Trypanosoma cruzi Transcription initiation protein (TCDM_13796)

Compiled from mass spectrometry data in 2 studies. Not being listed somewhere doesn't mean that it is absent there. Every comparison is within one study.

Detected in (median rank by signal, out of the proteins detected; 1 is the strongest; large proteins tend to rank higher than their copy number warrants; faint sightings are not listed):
  cultured cells — rank 1900 of 3400 (2 studies, 1500 to 2200)
  cultured cells (Trypanosoma cruzi with Rattus norvegicus) — rank 1800 of 3100 (1 study)

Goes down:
  metacyclic trypomastigotes vs epimastigotes, in Trypanosoma cruzi Sylvio X10 metacyclic trypomastigotes purified from culture vs Trypanosoma cruzi Sylvio X10 epimastigotes from axenic culture: 1.6x (n=4)